== ETV6 (Transcription factor ETV6), Homo sapiens (entries 1 to 155 of 310) ==

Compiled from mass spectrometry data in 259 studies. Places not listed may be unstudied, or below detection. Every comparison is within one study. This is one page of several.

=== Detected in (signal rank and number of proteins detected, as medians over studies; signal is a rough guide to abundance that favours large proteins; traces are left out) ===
- ME-1 cells | #760 of 5800 (1 study)
- skin tumor | #880 of 6500 (1 study)
- vertebra bone marrow | #970 of 5400 (1 study)
- mobilized peripheral blood CD34+ cells | #1400 of 8300 (1 study)
- peripheral blood AML blasts | #1200 of 5500 (1 study)
- CD34+ bone marrow cells | #1000 of 4100 (1 study)
- PEER cells | #1100 of 3400 (1 study)
- T-ALL cells | #1700 of 7500 (1 study)
- pelvis bone marrow | #1500 of 5500 (1 study)
- peripheral blood leukocytes | #1400 of 4100 (1 study)
- AML cells | #1600 of 5400 (2 studies, 1300 to 1900)
- SET-2 cells | #1700 of 5900 (1 study)
- leukemic stem/progenitor cells | #2000 of 7800 (1 study)
- CD34+ hematopoietic stem/progenitor cells | #1900 of 7000 (1 study)
- HL-60 cells | #1800 of 5700 (3 studies, 1100 to 3500)
- peripheral blood leukemia cells | #1800 of 5600 (3 studies, 1400 to 2000)
- NB4 cells | #1900 of 6000 (1 study)
- EBC-1 cells | #1800 of 5000 (2 studies, 1300 to 2300)
- PL-21 cells | #1900 of 5700 (1 study)
- acute myeloid leukemia cells | #1700 of 4300 (1 study)
- Merkel cell carcinoma xenograft tumor (Homo sapiens with Mus musculus) | #2700 of 11000 (1 study)
- SNU-C5 cells (Homo sapiens with Escherichia coli) | #2500 of 9100 (1 study)
- MOLM-13 cells | #2000 of 5800 (3 studies, 1300 to 4200)
- CCRF-CEM cells | #1600 of 3600 (1 study)
- skull | #1500 of 3300 (1 study)
- SNU-C5 cells | #2400 of 8000 (1 study)
- MV4-11 cells | #2200 of 6300 (6 studies, 1500 to 3800)
- PLB-985 cells | #2100 of 5900 (1 study)
- EOL-1 cells | #2200 of 5900 (1 study)
- HMy2.C1R cells | #2500 of 7700 (1 study)
- KM12 cells | #2300 of 6700 (1 study)
- colon organoids | #2500 of 7500 (1 study)
- UT-7 cells | #2200 of 5900 (1 study)
- T2 cells | #2000 of 4700 (1 study)
- bone marrow leukemic blasts | #1400 of 2200 (1 study)
- aortic endothelial cells | #2800 of 8600 (1 study)
- CD4+ CAR-T cells | #2100 of 5100 (1 study)
- HEL92.1.7 cells | #2300 of 5800 (1 study)
- breast tumor | #2100 of 4600 (1 study)
- monocyte-derived macrophages | #2300 of 5700 (5 studies, 1400 to 3700)
- OCI-AML2 cells | #2300 of 5200 (2 studies, 2100 to 2500)
- SCaBER cells | #2300 of 5400 (1 study)
- BxPC-3 cells | #1800 of 3400 (2 studies, 1800 to 1900)
- MEG-01 cells | #2700 of 7300 (2 studies, 2600 to 2800)
- diffuse intrinsic pontine glioma cells | #1800 of 3300 (1 study)
- Capan-2 cells | #2200 of 4900 (1 study)
- chronic lymphocytic leukemia cells | #1900 of 3400 (2 studies)
- HEL cells | #2400 of 5500 (1 study)
- Kasumi-1 cells | #2200 of 4500 (3 studies, 1400 to 2900)
- brain endothelial cells | #3000 of 8500 (1 study)
- bone marrow plasma cells | #2500 of 5900 (1 study)
- monocytes | #1800 of 2800 (1 study)
- KBM-7 cells | #2900 of 7500 (1 study)
- SD-1 cells | #2500 of 5700 (1 study)
- LP-1 cells | #3000 of 8100 (1 study)
- AML blasts | #2500 of 5800 (2 studies, 1400 to 3700)
- KG-1a cells | #2600 of 6000 (1 study)
- liver endothelial cells | #3200 of 8400 (1 study)
- KG-1 cells | #2700 of 6000 (1 study)
- monocytes (Homo sapiens with Zika virus) | #1800 of 2800 (1 study)
- kidney endothelial cells | #3200 of 8500 (1 study)
- OPM-2 cells | #3200 of 8100 (1 study)
- SIG-M5 cells | #2700 of 5800 (1 study)
- lung endothelial cells | #3300 of 8500 (1 study)
- TEX cells | #2900 of 6800 (1 study)
- lung adenocarcinoma cells | #3000 of 7100 (2 studies, 1800 to 4200)
- MDA-MB-468 cells | #3800 of 11000 (1 study)
- lymphoma cell lines | #3500 of 9100 (1 study)
- OVCAR-8 cells | #2900 of 6300 (2 studies, 1700 to 4000)
- low-density neutrophils | #2100 of 3200 (1 study)
- oral squamous cell carcinoma | #2500 of 4600 (1 study)
- LS180 cells | #3900 of 11000 (1 study)
- Mono-Mac-6 cells | #2900 of 6000 (1 study)
- THP-1 cells | #2900 of 6100 (8 studies, middle half 2600 to 3500)
- SU.86.86 cells | #3400 of 7900 (1 study)
- KCNR cells | #3500 of 8700 (1 study)
- LOUCY cells | #2300 of 3600 (1 study)
- U2OS cells | #3300 of 7500 (8 studies, middle half 2600 to 4200)
- N/TERT-1 keratinocytes | #3200 of 6900 (1 study)
- Caki-2 cells | #2200 of 3300 (1 study)
- blood outgrowth endothelial cells | #3500 of 8300 (1 study)
- Mast97 cells | #3600 of 8700 (1 study)
- pleura | #2900 of 5500 (1 study)
- cardiac endothelial cells | #3600 of 8400 (1 study)
- iPSC-derived macrophages | #3300 of 7200 (2 studies, 3300 to 3400)
- LNCaP cells | #3100 of 6300 (1 study)
- SEM cells | #3600 of 8100 (1 study)
- astrocytes (Homo sapiens with Severe acute respiratory syndrome coronavirus 2) | #3000 of 5600 (1 study)
- bronchoalveolar lavage fluid | #2700 of 4600 (1 study)
- melanoma cells | #3400 of 7400 (1 study)
- ovarian tumor | #3600 of 8100 (2 studies, 3200 to 4000)
- OCI-AML3 cells | #2900 of 5200 (2 studies)
- 22Rv1 cells | #2600 of 4200 (2 studies, 2400 to 2800)
- SKM-1 cells | #3100 of 6000 (1 study)
- HUVEC | #3700 of 8500 (3 studies, 2700 to 5800)
- HSB-2 cells | #2300 of 3300 (1 study)
- astrocytes (Homo sapiens with Human immunodeficiency virus 1 with Severe acute respiratory syndrome coronavirus 2) | #3000 of 5600 (1 study)
- MM6 cells | #3100 of 5900 (1 study)
- LPS141 cells | #3300 of 6600 (1 study)
- iPSC-derived microglia | #3400 of 6700 (2 studies, 3200 to 3500)
- mesangial cells | #3400 of 6800 (1 study)
- prostate cancer cells | #4100 of 9600 (1 study)
- ML-2 cells | #3200 of 5800 (1 study)
- NT2-D1 cells | #2900 of 4800 (1 study)
- AMO-1 cells | #3100 of 5300 (1 study)
- Jurkat cells | #3500 of 6800 (9 studies, middle half 2500 to 4500)
- BT-20 cells | #3800 of 8100 (1 study)
- astrocytes | #3200 of 5600 (1 study)
- NALM-6 cells | #3900 of 8100 (1 study)
- umbilical vein endothelial cells | #3300 of 5900 (2 studies, 3000 to 3600)
- organotypic epidermis | #3500 of 6700 (1 study)
- U937 cells | #3200 of 5400 (2 studies, 3100 to 3300)
- endothelial colony forming cells | #4000 of 8300 (1 study)
- colorectal tumor | #4400 of 10000 (1 study)
- enteroids | #3500 of 6300 (1 study)
- T cells | #3200 of 5400 (1 study)
- mesenchymal stem cells | #3700 of 6900 (2 studies)
- skin-derived mast cells | #2800 of 4100 (1 study)
- Calu-3 cells | #3800 of 7400 (2 studies, 3700 to 3900)
- U1 cells (Homo sapiens with Human immunodeficiency virus 1) | #3600 of 6400 (1 study)
- low-grade serous ovarian carcinoma cell lines | #3300 of 5500 (1 study)
- A431 cells | #4100 of 8000 (2 studies, 2900 to 5300)
- Calu-3 cells (Homo sapiens with Severe acute respiratory syndrome coronavirus 2) | #3900 of 7400 (4 studies, 2500 to 4700)
- pancreatic stroma | #3400 of 5300 (1 study)
- colorectal cancer organoids | #3700 of 6300 (2 studies, 3000 to 4400)
- kidney tubular epithelial cells | #4500 of 9200 (1 study)
- CD4+ T cells | #4200 of 7700 (2 studies, 2900 to 5500)
- HT-29 cells | #4600 of 9400 (2 studies, 3700 to 5500)
- pericytes (Homo sapiens with Severe acute respiratory syndrome coronavirus 2) | #3800 of 6500 (1 study)
- H441 cells | #4300 of 7700 (2 studies, 4000 to 4500)
- pericytes (Homo sapiens with Human immunodeficiency virus 1 with Severe acute respiratory syndrome coronavirus 2) | #3900 of 6500 (1 study)
- SH-SY5Y cells | #4700 of 9000 (6 studies, 3600 to 5800)
- KM12C cells | #4000 of 6800 (1 study)
- MM.1S cells | #4100 of 6900 (4 studies, 1800 to 4900)
- CD8+ CAR-T cells | #4000 of 6400 (1 study)
- breast | #4000 of 6600 (2 studies, 3700 to 4400)
- iPSC-derived cardiomyocytes | #5200 of 11000 (1 study)
- induced pluripotent stem cells | #4400 of 7800 (9 studies, middle half 3300 to 4900)
- PC-3 cells | #4200 of 7000 (2 studies, 4000 to 4400)
- HT-1080 cells | #4600 of 8500 (2 studies, 4400 to 4900)
- THP-1 macrophages | #4000 of 6300 (2 studies, 3500 to 4500)
- cancer-associated fibroblasts | #4100 of 6700 (2 studies, 4000 to 4300)
- liver sinusoidal endothelial cells | #4200 of 6800 (1 study)
- SK-N-BE(2) cells | #4400 of 7600 (1 study)
- pelvis | #3800 of 5400 (1 study)
- lentoid bodies | #4800 of 8700 (1 study)
- DAOY cells | #3900 of 5900 (2 studies, 3300 to 4600)
- embryoid bodies | #4400 of 7200 (1 study)
- SW480 cells | #4600 of 7900 (5 studies, 3000 to 5000)
- AsPC-1 cells | #4200 of 6700 (1 study)
- OVCAR-3 cells | #4500 of 7300 (1 study)
- JJN-3 cells | #4800 of 8400 (1 study)
- PSN1 cells | #5000 of 8900 (1 study)
- tumor | #4200 of 6200 (1 study)
- A549 cells | #5100 of 9300 (3 studies, 3900 to 6200)